Plasmodium falciparum PF3D7_1355500 Serine/threonine-protein phosphatase T

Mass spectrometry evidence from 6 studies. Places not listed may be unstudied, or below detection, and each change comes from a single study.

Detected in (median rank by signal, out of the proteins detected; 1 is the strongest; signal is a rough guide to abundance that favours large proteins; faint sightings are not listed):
- stage V gametocytes — rank 320 of 2300 (1 study)
- asexual blood stage (Plasmodium falciparum with Homo sapiens) — rank 620 of 5900 (1 study)
- cultured cells — rank 760 of 3800 (2 studies, 490 to 1000)
- cultured cells (Plasmodium falciparum with Homo sapiens) — rank 1300 of 2500 (1 study)
- gametocytes — rank 2700 of 4300 (1 study)

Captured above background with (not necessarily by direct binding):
- PfSAMS-GFP-BirA pull-down vs wild-type NF54 control pull-down, in streptavidin pull-downs from schizont-stage Plasmodium falciparum NF54 parasites cultured in human erythrocytes: 2.4× (n=3)